**cdhB (Acetyl-CoA decarbonylase/synthase complex subunit beta), Methanococcus maripaludis**

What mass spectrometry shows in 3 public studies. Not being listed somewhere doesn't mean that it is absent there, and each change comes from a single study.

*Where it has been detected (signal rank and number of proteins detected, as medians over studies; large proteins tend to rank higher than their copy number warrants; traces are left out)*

cultured cells | #39 of 730 (3 studies, 33 to 670)
cultured cells (Methanococcus maripaludis with Desulfovibrio vulgaris) | #1700 of 3000 (1 study)

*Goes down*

HR2 coculture sample 300 vs ancestral coculture [syntrophic coculture of Methanococcus maripaludis and Desulfovibrio vulgaris]: 3.4x (n=5)
HR2 coculture sample 1000 vs ancestral coculture [syntrophic coculture of Methanococcus maripaludis and Desulfovibrio vulgaris]: 1.8x (n=5)